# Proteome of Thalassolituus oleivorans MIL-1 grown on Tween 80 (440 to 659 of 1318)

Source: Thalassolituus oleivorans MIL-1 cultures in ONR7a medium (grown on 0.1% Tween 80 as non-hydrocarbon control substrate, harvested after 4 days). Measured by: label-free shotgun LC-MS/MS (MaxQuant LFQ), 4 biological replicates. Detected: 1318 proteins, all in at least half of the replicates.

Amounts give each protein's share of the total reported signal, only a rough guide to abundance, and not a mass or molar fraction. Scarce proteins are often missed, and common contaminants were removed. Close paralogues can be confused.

440. P-protein (TOL_2288)  0.032%
441. Peptide chain release factor 3 (prfC)  0.032%
442. Deoxyribodipyrimidine photolyase (TOL_2778)  0.032%
443. ActC family protein (TOL_0172)  0.032%
444. Biopolymer transport protein (TOL_1604)  0.031%
445. 30S ribosomal protein S20 (rpsT)  0.031%
446. Protein TolB (tolB)  0.031%
447. ATP-dependent RNA helicase RhlB (rhlB)  0.031%
448. Histidinol dehydrogenase (hisD)  0.031%
449. 4-hydroxy-tetrahydrodipicolinate reductase (dapB)  0.031%
450. Flagellar motor switch protein FliG (TOL_0623)  0.031%
451. Medium-chain-fatty-acid--CoA ligase (TOL_0524)  0.031%
452. 50S ribosomal protein L7/L12 (rplL)  0.031%
453. YfaZ family protein (TOL_2090)  0.031%
454. 2,3,4,5-tetrahydropyridine-2,6-dicarboxylate N-succinyltransferase (dapD)  0.031%
455. Glutathione reductase (TOL_1754)  0.031%
456. Peptidyl-prolyl cis-trans isomerase (TOL_2308)  0.031%
457. Outer membrane protein (Porin) (TOL_0149)  0.031%
458. Lipoprotein (TOL_2153)  0.031%
459. 3-methyl-2-oxobutanoate hydroxymethyltransferase (panB)  0.03%
460. Sugar kinase, ribokinase family protein (TOL_3480)  0.03%
461. Phosphoglucomutase/phosphomannomutase alpha/beta/subunit (TOL_2551)  0.03%
462. MscS Mechanosensitive ion channel (TOL_3657)  0.03%
463. Adenine deaminase (TOL_2420)  0.03%
464. TonB C-terminal domain-containing protein (TOL_2763)  0.03%
465. Lipoprotein LPP20-like domain-containing protein (TOL_0589)  0.03%
466. Dehydrogenase (TOL_3244)  0.03%
467. Methyl-accepting chemotaxis protein (TOL_2365)  0.03%
468. Tyrosine--tRNA ligase (tyrS)  0.03%
469. Exoribonuclease II (TOL_1009)  0.029%
470. Type II secretory pathway, component PulD (TOL_0610)  0.029%
471. OmpH family outer membrane protein (TOL_2437)  0.029%
472. Chemotaxis protein (TOL_2596)  0.029%
473. UDP-glucose 4-epimerase (TOL_2264)  0.029%
474. Flavodoxin (TOL_3349)  0.028%
475. Late embryogenesis abundant protein 2 (TOL_2993)  0.028%
476. CBS domain protein (TOL_0816)  0.028%
477. Outer membrane efflux protein (TOL_0548)  0.028%
478. Aspartate carbamoyltransferase (pyrB)  0.028%
479. Response regulator (TOL_3214)  0.028%
480. Uncharacterized protein (TOL_3658)  0.028%
481. Protein RecA (recA)  0.028%
482. Nitroreductase (TOL_1270)  0.028%
483. Alkyl hydroperoxide reductase subunit F (TOL_3193)  0.028%
484. Uncharacterized protein (TOL_0731)  0.027%
485. N5-carboxyaminoimidazole ribonucleotide synthase (purK)  0.027%
486. Co/Zn/Cd efflux system component (TOL_0546)  0.027%
487. Cold-inducible RNA chaperone and anti-terminator (cspA1)  0.027%
488. Protein TolQ (TOL_2142)  0.027%
489. Lipoprotein (TOL_0022)  0.027%
490. Schlafen AlbA-2 domain-containing protein (TOL_0980)  0.026%, detected in 2 of 4
491. LemA family protein (TOL_0252)  0.026%
492. Short-chain alcohol dehydrogenase-like protein (TOL_0047)  0.026%
493. Acyl-CoA dehydrogenase (TOL_0043)  0.026%
494. Phosphoserine phosphatase/homoserine phosphotransferase (TOL_1620)  0.026%
495. Outer membrane lipoprotein-sorting protein (TOL_1141)  0.026%
496. Aspartate aminotransferase (TOL_1951)  0.026%
497. 50S ribosomal protein L32 (rpmF)  0.026%
498. Type VI secretion protein (TOL_0373)  0.026%
499. Spermidine synthase (TOL_0021)  0.025%
500. Polysaccharide chain length determinant N-terminal domain-containing protein (TOL_2290)  0.025%
501. FabG gene product (TOL_1648)  0.025%
502. GTP pyrophosphokinase (TOL_0929)  0.025%
503. Protein-tyrosine sulfotransferase (TOL_2192)  0.025%
504. DNA topoisomerase 4 subunit A (parC)  0.025%
505. Type VI secretion protein IcmF (TOL_0370)  0.024%
506. Short-chain dehydrogenase/reductase SDR (TOL_2295)  0.024%
507. TRAP dicarboxylate transporter, periplasmic subunit P (dctP1)  0.024%
508. Signal peptidase I (TOL_1113)  0.024%
509. Carboxyl esterase (TOL_3014)  0.024%
510. ABC-type transport system, ATPase component (TOL_0249)  0.024%
511. Phosphatidylserine decarboxylase proenzyme (psd)  0.024%
512. Type II secretory pathway, component PulF (TOL_0690)  0.024%
513. Protein translocase subunit SecY (secY)  0.024%
514. CysB gene product (TOL_1618)  0.024%
515. ATP synthase subunit a (atpB)  0.024%
516. 4-hydroxy-3-methylbut-2-en-1-yl diphosphate synthase (flavodoxin) (ispG)  0.024%
517. UPF0246 protein TOL_2154 (TOL_2154)  0.024%
518. Type 4 fimbrial biogenesis protein PilN (TOL_3241)  0.024%
519. FixH family protein (TOL_2004)  0.024%
520. Glycerol-3-phosphate dehydrogenase (gpsA)  0.023%
521. Protein GrpE (grpE)  0.023%
522. Elongation factor P (TOL_0962)  0.023%
523. Purine-binding chemotaxis protein CheW (TOL_2481)  0.023%
524. Cytochrome b (TOL_0402)  0.023%
525. Cysteine desulfurase used in synthesis of Fe-S cluster (TRNA4-thiouridine sulfur transferase) (TOL_0947)  0.023%
526. Uncharacterized protein (TOL_2467)  0.023%
527. Tfp pilus assembly protein, ATPase PilM (TOL_3242)  0.023%
528. Lipid-A-disaccharide synthase (lpxB)  0.023%
529. PilY1 beta-propeller domain-containing protein (TOL_2871)  0.023%
530. Indole-3-glycerol phosphate synthase (trpC)  0.023%
531. Queuine tRNA-ribosyltransferase (tgt)  0.023%
532. 2-nonaprenyl-3-methyl-6-methoxy-1,4-benzoquinol hydroxylase (coq7)  0.023%
533. Zinc carboxypeptidase-like protein (TOL_0174)  0.023%
534. DNA-binding response regulator CpxR (TOL_3625)  0.023%
535. Dihydroorotate dehydrogenase (quinone) (pyrD)  0.023%
536. ATP-binding protease component ClpA (TOL_1795)  0.023%
537. Sec translocon accessory complex subunit YajC (TOL_1312)  0.023%
538. 4-hydroxy-4-methyl-2-oxoglutarate aldolase (TOL_1632)  0.022%
539. Uncharacterized protein (TOL_0621)  0.022%
540. 50S ribosomal protein L27 (rpmA)  0.022%
541. Uncharacterized protein (TOL_2322)  0.022%
542. Ribonuclease PH (rph)  0.022%
543. Aminotransferase class I/classII large domain-containing protein (TOL_3262)  0.022%
544. 50S ribosomal protein L31 (rpmE)  0.022%
545. DNA polymerase I (TOL_0083)  0.022%
546. ADP-L-glycero-D-manno-heptose-6-epimerase (hldD)  0.022%
547. Fe/S biogenesis protein NfuA (nfuA)  0.022%
548. Sensor histidine kinase/response regulator (TOL_0276)  0.022%
549. Outer membrane protein assembly factor BamB (bamB)  0.022%
550. Pyridoxine 5-phosphate synthase (pdxJ)  0.021%
551. Ferroxidase (TOL_0992)  0.021%
552. S1 RNA binding domain protein (TOL_3636)  0.021%
553. 30S ribosomal protein S18 (rpsR)  0.021%
554. Serine O-acetyltransferase (TOL_0945)  0.021%
555. Ribosomal RNA small subunit methyltransferase A (rsmA)  0.021%
556. DUF403 domain-containing protein (TOL_3685)  0.021%
557. 50S ribosomal protein L33 (rpmG)  0.021%
558. DNA mismatch repair protein MutS (mutS)  0.021%
559. Cobyrinic acid a,c-diamide synthase (TOL_2484)  0.021%
560. RNA-binding protein Hfq (hfq)  0.021%
561. Acetyl-coenzyme A synthetase (acsA)  0.021%
562. 8-amino-7-oxononanoate synthase (bioF)  0.021%
563. Phosphoheptose isomerase (gmhA)  0.021%
564. Oligoribonuclease (orn)  0.021%
565. Acetolactate synthase, small (Regulatory) subunit (TOL_2860)  0.02%
566. Uncharacterized protein (TOL_0387)  0.02%
567. General secretion pathway protein G (TOL_1761)  0.02%
568. Short-chain alcohol dehydrogenase-like protein (TOL_2068)  0.02%
569. Outer membrane protein beta-barrel domain-containing protein (TOL_1570)  0.02%
570. Tryptophan synthase alpha chain (trpA)  0.02%
571. Saccharopine dehydrogenase (TOL_2056)  0.02%
572. DUF3034 family protein (TOL_1101)  0.02%
573. L-threonine dehydratase (ilvA)  0.02%
574. RND transporter, HAE1/HME family, permease protein (TOL_1207)  0.02%
575. Fumarate hydratase class II (fumC)  0.02%
576. Cyclopropane-fatty-acyl-phospholipid synthase (TOL_2815)  0.02%
577. Elongation factor P (TOL_3044)  0.02%
578. Malonyl CoA-acyl carrier protein transacylase (TOL_1647)  0.02%
579. Putative CheW protein (TOL_1486)  0.02%
580. 2-C-methyl-D-erythritol 2,4-cyclodiphosphate synthase (ispF)  0.02%
581. Glucose-6-phosphate isomerase (pgi)  0.019%
582. GTPase Obg (obg)  0.019%
583. GCVT N-terminal domain-containing protein (TOL_0910)  0.019%
584. PepSY-associated TM helix (TOL_1462)  0.019%
585. Enoyl-[acyl-carrier-protein] reductase (TOL_1847)  0.019%
586. Pseudouridine synthase (TOL_2297)  0.019%
587. Nicotinate-nucleotide pyrophosphorylase (TOL_0693)  0.019%
588. VWFA domain-containing protein (TOL_3232)  0.019%
589. Succinyl-diaminopimelate desuccinylase (dapE)  0.019%
590. Cytochrome c4 (TOL_0077)  0.019%
591. Lipoprotein LPP20-like domain-containing protein (TOL_0096)  0.019%
592. Arabinose 5-phosphate isomerase (TOL_2563)  0.019%
593. DUF4917 domain-containing protein (TOL_2390)  0.019%
594. 50S ribosomal protein L29 (rpmC)  0.019%, detected in 3 of 4
595. Ferroxidase (TOL_0993)  0.018%
596. OmpA-like domain-containing protein (TOL_2360)  0.018%
597. Uncharacterized protein (TOL_2092)  0.018%
598. Urease subunit alpha (ureC)  0.018%
599. Ribosome hibernation promoting factor HPF stabilizes 70S dimers (100S) (hpf)  0.018%
600. RNA polymerase sigma-54 factor (TOL_3100)  0.018%
601. Extragenic suppressor protein SuhB (TOL_0943)  0.018%
602. Uncharacterized protein (TOL_1358)  0.018%
603. Imidazole glycerol phosphate synthase subunit HisF (hisF)  0.018%
604. Glycerol-3-phosphate acyltransferase (plsB)  0.018%
605. VWFA domain-containing protein (TOL_1187)  0.018%
606. PepP gene product (TOL_3610)  0.018%
607. Methyl-accepting transducer domain-containing protein (TOL_1908)  0.017%
608. Inorganic pyrophosphatase (ppa)  0.017%
609. Acyl-CoA synthase (TOL_2157)  0.017%
610. ATP-dependent dethiobiotin synthetase BioD (bioD)  0.017%
611. Response regulatory domain-containing protein (TOL_1047)  0.017%
612. Regulatory protein, P-II 2, for nitrogen assimilation by glutamine synthetase, regulates GlnL (NRII) and GlnE (ATase) (TOL_3569)  0.017%
613. Lipoprotein (TOL_0056)  0.017%
614. Ubiquinone biosynthesis O-methyltransferase (ubiG)  0.017%
615. Uncharacterized protein (TOL_1891)  0.017%
616. FMN-binding domain-containing protein (TOL_0683)  0.017%
617. Organic solvents resistance ABC transporter ATPase (TOL_3094)  0.017%
618. Type II secretory pathway, ATPase PulE/Tfp pilus assembly pathway, ATPase PilB (TOL_3581)  0.017%
619. Bifunctional protein GlmU (glmU)  0.017%
620. Transcriptional regulator, LysR family protein (TOL_2819)  0.017%
621. Uncharacterized protein (TOL_0312)  0.017%
622. Integral membrane sensor signal transduction histidine kinase (TOL_2469)  0.017%, detected in 2 of 4
623. Electron transport complex subunit C (TOL_1401)  0.016%
624. Import inner membrane translocase subunit Tim44 (TOL_0960)  0.016%
625. S-adenosylmethionine decarboxylase proenzyme (speD)  0.016%
626. Poly(A) polymerase I (pcnB)  0.016%
627. Amino-acid acetyltransferase (argA)  0.016%
628. Regulator of sigma D (TOL_3641)  0.016%
629. Porphobilinogen deaminase (hemC)  0.016%
630. Anthranilate synthase component I (TOL_0649)  0.016%
631. UPF0312 protein Pmen_0419 (TOL_3404)  0.016%
632. 3-dehydroquinate synthase (aroB)  0.016%
633. Adenylate kinase (TOL_0933)  0.016%
634. PhoH-like protein (TOL_0818)  0.016%
635. Glucose-methanol-choline oxidoreductase (TOL_0221)  0.016%
636. ATP synthase epsilon chain (atpC)  0.016%
637. Copper-resistance protein CopA (TOL_1928)  0.016%
638. VWFA domain-containing protein (TOL_1593)  0.015%
639. Orotate phosphoribosyltransferase (pyrE)  0.015%
640. Flagellar protein (TOL_2500)  0.015%
641. Scaffold protein FimL second domain-containing protein (TOL_1840)  0.015%
642. UDP-N-acetylglucosamine 1-carboxyvinyltransferase (murA)  0.015%
643. Outer membrane protein W (TOL_2035)  0.015%
644. Flagellar protein FilC (TOL_1624)  0.015%
645. Polyferredoxin (TOL_2003)  0.015%
646. TrkA gene product (TOL_0123)  0.015%
647. HTH araC/xylS-type domain-containing protein (TOL_2933)  0.015%
648. von Willebrand factor A (TOL_1188)  0.015%
649. Amine oxidase (TOL_2813)  0.015%
650. SPOR domain-containing protein (TOL_3235)  0.015%
651. Aldehyde dehydrogenase (TOL_1561)  0.015%
652. Protein phosphatase CheZ (TOL_2487)  0.015%
653. Phosphate acetyltransferase (TOL_1055)  0.015%
654. ATP phosphoribosyltransferase (hisG)  0.015%
655. Bifunctional KHG/KDPG aldolase (TOL_2112)  0.015%
656. ATP--cobalamin adenosyltransferase (TOL_2832)  0.015%
657. Uncharacterized protein (TOL_2619)  0.015%
658. Transcription-repair-coupling factor (mfd)  0.015%
659. UDP-galacturonate 4-epimerase (TOL_1903)  0.015%